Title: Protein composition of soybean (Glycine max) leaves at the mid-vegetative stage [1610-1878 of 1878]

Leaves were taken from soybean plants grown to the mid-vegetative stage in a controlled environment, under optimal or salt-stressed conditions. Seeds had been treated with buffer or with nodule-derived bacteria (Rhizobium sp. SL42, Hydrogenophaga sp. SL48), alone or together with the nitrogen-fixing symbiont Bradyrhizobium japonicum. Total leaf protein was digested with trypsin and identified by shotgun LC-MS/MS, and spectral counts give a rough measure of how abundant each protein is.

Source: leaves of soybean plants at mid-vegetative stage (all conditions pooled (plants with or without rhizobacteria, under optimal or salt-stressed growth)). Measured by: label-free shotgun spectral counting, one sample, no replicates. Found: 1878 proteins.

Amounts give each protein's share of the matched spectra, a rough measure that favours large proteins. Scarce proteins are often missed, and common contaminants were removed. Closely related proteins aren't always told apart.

rank	gene name	protein	amount (ppm)
1610	LOC100804157	K Homology domain-containing protein	110
1611	LOC100819290	Uncharacterized protein	110
1612	LOC100816781	AT-hook motif nuclear-localized protein	110
1613	LOC100788765	HP domain-containing protein	110
1614	LOC100804320	Large ribosomal subunit protein bL28c	110
1615	IFR4	Isoflavone reductase	110
1616	LOC100777779	Prefoldin subunit 6	110
1617	LOC100811132	Glucosidase 2 subunit beta	110
1618	LOC100783972	FAD dependent oxidoreductase domain-containing protein	110
1619	LOC100794615	anthranilate phosphoribosyltransferase	110
1620	LOC100801516	Chlororespiratory reduction 7	110
1621	LOC100794763	phenylalanine--tRNA ligase	110
1622	GLYMA_02G234500	Tyrosine--tRNA ligase	110
1623	CHS13	chalcone synthase	110
1624	LOC100800222	Glycosyltransferase	110
1625	GLYMA_18G002000	RRM domain-containing protein	110
1626	GLYMA_17G113100	Phytocyanin domain-containing protein	110
1627	LOC100800181	glycerophosphodiester phosphodiesterase	110
1628	LOC100803170	Ubiquitin thioesterase	110
1629	LOC100527652	Cytochrome b-c1 complex subunit 7	110
1630	DHPS1	4-hydroxy-tetrahydrodipicolinate synthase, chloroplastic	110
1631	LOC100789625	Outer envelope pore protein 37, chloroplastic	110
1632	LOC100500421	Uncharacterized protein	110
1633	LOC100799223	Nicotinate phosphoribosyltransferase	110
1634	LOC100801361	Bifunctional aspartate aminotransferase and glutamate/aspartate-prephenate aminotransferase	110
1635	LOC100811130	S-adenosylmethionine transporter	110
1636	LOC100805096	Phosphatidylinositol-specific phospholipase C X domain-containing protein	110
1637	LOC100802267	NADH:ubiquinone oxidoreductase-like 20kDa subunit domain-containing protein	110
1638	LOC100793432	Uncharacterized protein	110
1639	LOC100780154	Uncharacterized protein	110
1640	LOC100782678	3-hydroxyisobutyrate dehydrogenase-like 1, mitochondrial	110
1641	LOC100788186	Geranylgeranyl pyrophosphate synthase	110
1642	LOC100805858	Serine protease EDA2	110
1643	LOC100786540	MBD domain-containing protein	110
1644	LOC100801782	Reticulon-like protein	110
1645	LOC100785701	Polygalacturonase	110
1646	LOC100778815	Coatomer subunit delta	110
1647	LOC100305558	Peptide-methionine (R)-S-oxide reductase	110
1648	LOC100790275	AB hydrolase-1 domain-containing protein	110
1649	LOC100811344	4-coumarate--CoA ligase-like 5	110
1650	LOC100799710	ATP-dependent Clp protease proteolytic subunit	110
1651	XET1	Xyloglucan endotransglucosylase/hydrolase	110
1652	LOC100797874	chlorophyll(ide) b reductase	110
1653	LOC100799633	DUF2996 domain-containing protein	110
1654	LOC100816879	monodehydroascorbate reductase (NADH)	110
1655	GLYMA_03G043600	Disease resistance RPP13-like protein 1	81
1656	LOC100305539	DNA/RNA-binding protein Alba-like domain-containing protein	81
1657	LOC100305537	Pectinesterase inhibitor domain-containing protein	81
1658	LOC100305530	Small nuclear ribonucleoprotein G	81
1659	LOC100305527	Single-stranded DNA binding protein Ssb-like OB fold domain-containing protein	81
1660	LOC100499687	Bifunctional inhibitor/plant lipid transfer protein/seed storage helical domain-containing protein	81
1661	LOC100305490	30S ribosomal protein S6 alpha, chloroplastic	81
1662	LOC100499656	Small ribosomal subunit protein bS20c	81
1663	LOC100791541	DNA gyrase subunit A, chloroplastic/mitochondrial	81
1664	SOYCTA	P-type ATPase A domain-containing protein	81
1665	LOC100305730	Translationally-controlled tumor protein homolog	81
1666	GLYMA_06G145700	ABC1 atypical kinase-like domain-containing protein	81
1667	LOC100816766	Cyclase family protein	81
1668	LOC100792012	Tyrosinase copper-binding domain-containing protein	81
1669	LOC100500596	Acetyl-CoA C-acetyltransferase	81
1670	LOC100780914	Cytochrome b5 heme-binding domain-containing protein	81
1671	LOC100806420	Cysteine synthase	81
1672	CRK62	Uncharacterized protein	81
1673	LOC100807365	Beta-amylase	81
1674	PR-10	Stress-induced protein SAM22	81
1675	LOC100777447	cysteine--tRNA ligase	81
1676	GLYMA_19G116700	polyribonucleotide nucleotidyltransferase	81
1677	LOC100813066	Caleosin	81
1678	GLYMA_11G180900	3-cyanoalanine hydratase	81
1679	LOC100805081	Serine/threonine-protein phosphatase	81
1680	LOC100786389	non-specific serine/threonine protein kinase	81
1681	LOC100783904	DUF1118 domain-containing protein	81
1682	LOC100798234	RRM domain-containing protein	81
1683	LOC100776918	Light-harvesting complex-like protein OHP2, chloroplastic	81
1684	LOC100305556	60S ribosomal protein L22-2	81
1685	LOC100802398	Peptidase metallopeptidase domain-containing protein	81
1686	LOC100807125	2Fe-2S ferredoxin-type domain-containing protein	81
1687	SG-9	Glycosyltransferase	81
1688	LOC102659434	Fe2OG dioxygenase domain-containing protein	81
1689	LOC100779432	Cytochrome b-c1 complex subunit 8	81
1690	LOC100814371	NADH dehydrogenase [ubiquinone] 1 alpha subcomplex subunit 6	81
1691	LOC100786369	Prefoldin subunit 2	81
1692	LOC100800826	5'-nucleotidase	81
1693	LOC100794084	2-carboxy-D-arabinitol-1-phosphatase	81
1694	GLYMA_11G192500	Large ribosomal subunit protein bL9c	81
1695	LOC100776898	AIG1-type G domain-containing protein	81
1696	LOC100814486	Phospholipase D	81
1697	LOC100787184	Tripeptidyl-peptidase 2	81
1698	LOC100793361	ABC-type xenobiotic transporter	81
1699	LOC100817449	Serine/threonine-protein phosphatase	81
1700	LOC100776807	Eukaryotic translation initiation factor 3 subunit G	81
1701	CYP72A67	Cytochrome P450 monooxygenase	81
1702	LOC100791896	Prohibitin	81
1703	LOC100805184	Uncharacterized protein	81
1704	GLYMA_19G218400	NIF system FeS cluster assembly NifU C-terminal domain-containing protein	81
1705	C6SY97	Mitochondrial pyruvate carrier	81
1706	LOC100804361	Glycosyltransferase	81
1707	rps8	Small ribosomal subunit protein uS8c	81
1708	ndhI	NAD(P)H-quinone oxidoreductase subunit I, chloroplastic	81
1709	ndhF	NAD(P)H-quinone oxidoreductase subunit 5, chloroplastic	81
1710	P31686	4-coumarate--CoA ligase 1	81
1711	CYP97B2	Cytochrome P450 97B2, chloroplastic	81
1712	AOX3	Alternative oxidase 3, mitochondrial	81
1713	LOC100777995	C2 domain-containing protein	81
1714	LOC100789311	Macrophage migration inhibitory factor	81
1715	LOC100804648	DNA/RNA-binding protein Alba-like domain-containing protein	81
1716	LOC100807653	Xyloglucan endotransglucosylase/hydrolase	81
1717	GLYMA_08G152800	Leucine-rich repeat-containing N-terminal plant-type domain-containing protein	81
1718	LOC102661936	Dentin sialophosphoprotein-like	81
1719	LOC100811300	C2H2-type domain-containing protein	81
1720	LOC100817183	Selenoprotein O	81
1721	LOC100804713	Scaffold protein Nfu/NifU N-terminal domain-containing protein	81
1722	GLYMA_20G228100	40S ribosomal protein S24	81
1723	A0A0R0ED38	Uncharacterized protein	81
1724	LOC100793645	GDSL esterase/lipase APG	81
1725	LOC100803366	Uncharacterized protein	81
1726	LOC100795409	Transmembrane protein 214-A	81
1727	LOC100786059	Amidase domain-containing protein	81
1728	LOC100798782	Protein CDI	81
1729	LOC100782355	Uncharacterized protein	81
1730	LOC100805878	DUF1995 domain-containing protein	81
1731	LOC100805334	Uncharacterized protein	81
1732	FVE	FVE protein	81
1733	LOC100818487	Uncharacterized protein	81
1734	LOC100776337	glutaminase	81
1735	LOC100808529	Dirigent protein	81
1736	LOC100803112	NIF system FeS cluster assembly NifU C-terminal domain-containing protein	81
1737	LOC100800463	Ribosomal protein L35A	81
1738	LOC100527288	Uncharacterized protein	81
1739	LOC100526922	18 kDa Sin3-associated polypeptide	81
1740	LOC100500683	Thioredoxin domain-containing protein	81
1741	GLYMA_09G240800	Thioredoxin domain-containing protein	81
1742	LOC100306684	dCTP pyrophosphatase 1	81
1743	LOC100306621	Mitochondrial import inner membrane translocase subunit	81
1744	LOC100499948	Ribosomal protein/NADH dehydrogenase domain-containing protein	81
1745	LOC100795276	Lipoxygenase	81
1746	LOC100791411	Translation initiation factor IF-3	81
1747	LOC100778800	Peptidase M50 domain-containing protein	81
1748	LOC100780288	Uncharacterized protein	81
1749	LOC100816352	Uncharacterized protein	81
1750	GLYMA_07G052400	Cytochrome b5 heme-binding domain-containing protein	81
1751	LOC100804044	4-coumarate--CoA ligase-like 9	81
1752	LOC100802977	RCC1-like domain-containing protein	81
1753	LOC100809366	Cysteine proteinase	81
1754	LOC100778892	glucan endo-1,3-beta-D-glucosidase	81
1755	LOC100499772	40S ribosomal protein S7	81
1756	LOC100800098	Cupin type-2 domain-containing protein	81
1757	LOC100527010	DUF1499 domain-containing protein	81
1758	LOC100808966	LysM domain-containing protein	81
1759	LOC100795497	NAD(P)H-hydrate epimerase	81
1760	LOC100791278	NAD(P)-binding domain-containing protein	81
1761	LOC100305941	Ferredoxin-like protein	81
1762	LOC100790553	Uncharacterized protein	81
1763	LOC100777939	C3H1-type domain-containing protein	81
1764	LOC100819271	TBCC domain-containing protein 1	81
1765	LOC100779551	Xaa-Pro aminopeptidase P	81
1766	LOC100784904	threonine--tRNA ligase	81
1767	LOC100778569	Large ribosomal subunit protein uL18c	81
1768	LOC100804943	Short-chain dehydrogenase/reductase	81
1769	LOC100817383	N-acyl-aliphatic-L-amino acid amidohydrolase	81
1770	LOC100804126	Peroxidase	81
1771	GLYMA_09G070700	Methylthioribose-1-phosphate isomerase	81
1772	GLYMA_03G118800	RRM domain-containing protein	81
1773	LOC100777558	Enoyl reductase (ER) domain-containing protein	81
1774	LOC100802550	Carbohydrate kinase PfkB domain-containing protein	81
1775	LOC100798112	Non-specific lipid-transfer protein	81
1776	LOC100305985	glutathione-specific gamma-glutamylcyclotransferase	81
1777	LOC100500447	Uncharacterized protein	81
1778	LOC100794412	Uncharacterized protein	81
1779	LOC100811024	Reticulon-like protein	81
1780	LOC100808070	Oxysterol-binding protein	81
1781	LOC547898	BURP domain-containing protein	81
1782	LOC100795779	Fungal lipase-type domain-containing protein	81
1783	LOC100811224	NAD(P)H dehydrogenase (quinone)	81
1784	LOC100777389	NADH dehydrogenase [ubiquinone] flavoprotein 1, mitochondrial	81
1785	LOC100817460	non-specific serine/threonine protein kinase	81
1786	LOC100792637	RRM domain-containing protein	81
1787	LOC100809126	AB hydrolase-1 domain-containing protein	81
1788	LOC100810730	Glutamate--tRNA ligase, chloroplastic/mitochondrial	81
1789	CHLH	magnesium chelatase	81
1790	LOC100817168	Probable glucan 1,3-alpha-glucosidase	81
1791	LOC100782820	Malate synthase	81
1792	LOC100800861	RNA helicase	81
1793	ALDH2C4	Aldehyde dehydrogenase 1	81
1794	LOC100806165	Enoyl reductase (ER) domain-containing protein	81
1795	LOC100804040	PDZ domain-containing protein	81
1796	LOC100776801	Peptidase M48 domain-containing protein	81
1797	GLYI-3	lactoylglutathione lyase	81
1798	MIPS2	inositol-3-phosphate synthase	81
1799	LOC100778321	phosphoglucomutase (alpha-D-glucose-1,6-bisphosphate-dependent)	81
1800	SIR	Sulfite reductase [ferredoxin], chloroplastic	81
1801	LOC100812952	Serine hydroxymethyltransferase	81
1802	LOC100800696	mitochondrial processing peptidase	81
1803	LOC100794411	peptidylprolyl isomerase	81
1804	LOC100776597	ATP-dependent 6-phosphofructokinase	81
1805	LOC100802518	alpha-glucosidase	81
1806	LOC100806107	Glucose-6-phosphate 1-dehydrogenase	81
1807	LOC100808412	Carboxypeptidase	81
1808	GLYMA_13G132400	inorganic diphosphatase	81
1809	LOC100803116	DJ-1/PfpI domain-containing protein	81
1810	LOC100799113	Uncharacterized protein	81
1811	GSTL6	glutathione transferase	81
1812	LOC100796860	asparagine--tRNA ligase	81
1813	GLYMA_14G064500	Cucumisin	81
1814	BADH1	aminobutyraldehyde dehydrogenase	81
1815	LOC100797023	fructokinase	81
1816	LOC100794691	Complex III subunit II	81
1817	LOC100814987	Pectinesterase	81
1818	LOC100781643	RmlD-like substrate binding domain-containing protein	81
1819	LOC100795651	Alpha-mannosidase	81
1820	LOC100800280	Dihydrolipoamide acetyltransferase component of pyruvate dehydrogenase complex	81
1821	LOC100797040	Glutathione hydrolase	81
1822	LOC100807247	DUF3700 domain-containing protein	81
1823	LOC100781806	UDP-glucose 4-epimerase	81
1824	LOC100815100	Uncharacterized protein	81
1825	LOC100802847	Glyoxylate/succinic semialdehyde reductase 1	81
1826	GLYMA_19G009700	peptidylprolyl isomerase	81
1827	LOC100812398	Triosephosphate isomerase, chloroplastic	81
1828	Gm pdis-1a	protein disulfide-isomerase	81
1829	LOC100805868	Large ribosomal subunit protein uL18 C-terminal eukaryotes domain-containing protein	81
1830	LOC547953	Glutamine synthetase	81
1831	GSTU24	glutathione transferase	81
1832	LOC100779203	Uncharacterized protein	81
1833	CHL	Lipocalin/cytosolic fatty-acid binding domain-containing protein	81
1834	LOC100801517	MBD domain-containing protein	81
1835	LOC100811720	Large ribosomal subunit protein uL6 N-terminal domain-containing protein	81
1836	LOC100500457	Remorin	81
1837	LOC100803728	V-type proton ATPase subunit C	81
1838	LOC100798355	AAA+ ATPase domain-containing protein	81
1839	ALDH2B1	aldehyde dehydrogenase (NAD(+))	81
1840	DXR1	1-deoxy-D-xylulose-5-phosphate reductoisomerase	81
1841	LOC100500019	4-hydroxy-4-methyl-2-oxoglutarate aldolase	81
1842	LOC100795565	Uncharacterized protein	81
1843	LOC100813292	threonine synthase	81
1844	LOC100796207	Leucine-rich repeat-containing N-terminal plant-type domain-containing protein	81
1845	LOC100789683	Thylakoid soluble phosphoprotein TSP9	81
1846	LOC547631	Cysteine synthase	81
1847	GLYMA_18G298200	Enoyl reductase (ER) domain-containing protein	81
1848	LOC100799747	Pyruvate kinase	81
1849	LOC100802984	Remorin C-terminal domain-containing protein	81
1850	LOC100809983	UDP-arabinopyranose mutase	81
1851	LOC547523	Leghemoglobin reductase	81
1852	LOC100500547	peptidylprolyl isomerase	81
1853	LOC100794343	ferric-chelate reductase (NADH)	81
1854	LOC100809224	protein-disulfide reductase	81
1855	LOC100787131	RuvB-like helicase	81
1856	LOC100500600	Photosynthetic NDH subunit of subcomplex B 5, chloroplastic	81
1857	LOC100791244	7-hydroxymethyl chlorophyll a reductase, chloroplastic	81
1858	LOC100800213	Pre-mRNA-processing factor 19	81
1859	LOC100783639	K Homology domain-containing protein	81
1860	LOC100814638	Dolichyl-diphosphooligosaccharide--protein glycosyltransferase subunit 1	81
1861	LOC100818382	Chromo domain-containing protein	81
1862	LOC100305574	Uncharacterized protein	81
1863	LOC100784787	Thioredoxin domain-containing protein	81
1864	LOC100820264	2Fe-2S ferredoxin-type domain-containing protein	81
1865	LOC100814569	Bet v I/Major latex protein domain-containing protein	81
1866	HSP90-1	HSP90-1	81
1867	GLYMA_17G160400	NADH dehydrogenase [ubiquinone] iron-sulfur protein 4, mitochondrial	81
1868	LOC100786288	SAP domain-containing protein	81
1869	LOC100810004	glucan endo-1,3-beta-D-glucosidase	81
1870	LOC100800457	DNA damage-binding protein 1	81
1871	LOC100809535	Histidine--tRNA ligase, cytoplasmic	81
1872	LOC100782583	AMP-dependent synthetase/ligase domain-containing protein	81
1873	MMT2	methionine S-methyltransferase	81
1874	LOC100800455	Uncharacterized protein	81
1875	LOC100789699	Damage-control phosphatase ARMT1-like metal-binding domain-containing protein	81
1876	Q3T7D5	Naringenin,2-oxoglutarate 3-dioxygenase	81
1877	LOC548030	Glutathione S-transferase	81
1878	cope1	Coatomer subunit epsilon	81